**Arabidopsis thaliana UPF0540 protein At1g62060 (At1g62060)**

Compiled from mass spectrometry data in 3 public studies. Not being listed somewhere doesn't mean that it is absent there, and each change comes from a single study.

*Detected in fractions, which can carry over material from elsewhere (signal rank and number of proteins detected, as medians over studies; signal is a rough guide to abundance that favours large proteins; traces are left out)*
seed, polysomes — no. 1400 of 6400 (1 study)
seed, monosomes — no. 1800 of 6300 (1 study)

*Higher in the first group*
Cvi-0 vs Col-0, imbibed seeds, monosomal fraction [seeds of Arabidopsis thaliana accession Cvi-0 vs seeds of Arabidopsis thaliana accession Col-0]: 20x (n=3)
Cvi-0 vs Col-0, imbibed seeds, polysomal fraction [seeds of Arabidopsis thaliana accession Cvi-0 vs seeds of Arabidopsis thaliana accession Col-0]: 88x (n=3)

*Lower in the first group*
imbibed (48 h) vs after-ripened seeds, monosomal fraction [seeds of Arabidopsis thaliana accession Col-0]: 21x (n=3)
imbibed (48 h) vs freshly harvested seeds, polysomal fraction [seeds of Arabidopsis thaliana accession Col-0]: 19x (n=3)
imbibed (48 h) vs after-ripened seeds, monosomal fraction [seeds of Arabidopsis thaliana accession Cvi-0]: 2.1x (n=3)

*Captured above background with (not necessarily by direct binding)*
PININ-TurboID vs TurboID-YFP control [streptavidin pull-downs from 10-day-old Arabidopsis thaliana seedlings]: quantified only in PININ-TurboID (n=3)
histone H2B-TurboID pull-down vs nuclear TurboID-YFP control [biotin-labelled streptavidin pull-downs from transgenic Arabidopsis thaliana seedlings expressing nuclear TurboID-YFP]: 12x (n=3)